**Arabidopsis thaliana LEA18 (Late embryogenesis abundant protein 18)**

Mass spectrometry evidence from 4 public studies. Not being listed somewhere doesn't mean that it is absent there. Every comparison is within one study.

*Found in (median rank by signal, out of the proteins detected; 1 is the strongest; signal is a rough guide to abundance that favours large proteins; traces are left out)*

• dry seed — rank 190 of 2800 (1 study)
• seed — rank 710 of 4400 (2 studies, 56 to 1400)

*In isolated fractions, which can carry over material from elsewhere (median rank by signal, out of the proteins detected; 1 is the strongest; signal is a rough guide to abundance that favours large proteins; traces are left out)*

• seed, heat-stable proteome — rank 65 of 250 (1 study)